**Palmitoyltransferase AKR1 (AKR1) in Saccharomyces cerevisiae [P39010]**

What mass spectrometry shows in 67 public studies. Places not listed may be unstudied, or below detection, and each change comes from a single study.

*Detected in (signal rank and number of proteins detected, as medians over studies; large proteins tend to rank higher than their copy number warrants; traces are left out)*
• cultured cells  no. 1400 of 3400 (58 studies, middle half 1200 to 1800)

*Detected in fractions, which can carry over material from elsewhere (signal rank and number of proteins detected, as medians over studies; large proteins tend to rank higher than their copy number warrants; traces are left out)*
• cultured cells, ER membranes, Rtn1 immunoisolation  no. 260 of 2300 (1 study)
• cultured cells, ER membranes, Elo3 immunoisolation  no. 300 of 2100 (1 study)
• cultured cells, 24,000 g pellet  no. 390 of 3400 (1 study)
• cultured cells, nucleus  no. 430 of 3400 (1 study)
• cultured cells, vacuolar membrane  no. 380 of 2600 (1 study)
• cultured cells, 12,000 g pellet  no. 550 of 3600 (1 study)
• cultured cells, insoluble fraction  no. 560 of 3300 (1 study)
• cultured cells, 78,000 g pellet  no. 640 of 2800 (1 study)

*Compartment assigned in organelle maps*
• Golgi apparatus  yeast cells
• golgi apparatus  yeast cells

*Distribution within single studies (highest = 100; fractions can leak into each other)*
• fractions of cultured cells: carbonate-washed membranes 100, crude membranes 43, ER membranes, Rtn1 immunoisolation 37, whole 12
• fractions of cultured cells: 24,000 g pellet 100, 12,000 g pellet 69, 78,000 g pellet 43, 6,000 g pellet 28, down to cytosol 1

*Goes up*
• nitrogen limitation (C/N 50) vs carbon limitation — Saccharomyces cerevisiae chemostat cultures at dilution rate 0.2 per hour — 1.4x (n=2)
• ups1Δ vs wild type — Saccharomyces cerevisiae cells grown in synthetic complete glucose medium — 2.1x (n=4)
• vps1 deletion vs wild type — vacuoles isolated from Saccharomyces cerevisiae cells — 3.6x (n=3)

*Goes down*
• 37 °C for 60 min vs 25 °C, wild type — Saccharomyces cerevisiae cells — 2.9x (n=3)
• 42 °C for 60 min vs 25 °C, Hsf1-depleted Msn2/4-deleted cells — Saccharomyces cerevisiae cells — 4.6x (n=3)
• 37 °C for 60 min vs 25 °C, Hsf1-depleted Msn2/4-deleted cells — Saccharomyces cerevisiae cells — 1.9x (n=3)
• desiccated and rehydrated soluble fraction vs total lysate — clarified lysate of Saccharomyces cerevisiae BY4742 cells from log-phase culture — 1.7x (n=3)

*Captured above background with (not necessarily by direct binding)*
• ALFA-tagged Lcb1 pull-down vs untagged control pull-down — anti-ALFA pull-downs from Saccharomyces cerevisiae cells — 2.3x (n=3)
• ALFA-tagged Lcb1 lacking transmembrane helix 1 pull-down vs untagged control pull-down — anti-ALFA pull-downs from Saccharomyces cerevisiae cells — 7.3x (n=3)

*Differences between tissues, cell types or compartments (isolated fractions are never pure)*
• Elo3-isolated ER membranes vs whole cell lysate — Saccharomyces cerevisiae cells expressing Elo3 bait grown in SCD complete medium — 14x higher (n=3)
• Rtn1-isolated ER membranes vs whole cell lysate — Saccharomyces cerevisiae cells expressing Rtn1 bait grown in SCD complete medium — 15x higher (n=3)

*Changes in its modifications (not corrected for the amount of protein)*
• S42 phosphorylation (P39010): starvation vs exponential growth — Saccharomyces cerevisiae BY4741 cells — quantified only in Exponential (n=2)
• S42 and/or S45 phosphorylation (P39010): nitrogen starvation vs exponential growth, wild type — Saccharomyces cerevisiae wild-type cells grown in synthetic dextrose complete medium — 2x lower (n=6)
• S45 phosphorylation (P39010): starvation vs exponential growth — Saccharomyces cerevisiae BY4741 cells — quantified only in Exponential (n=2)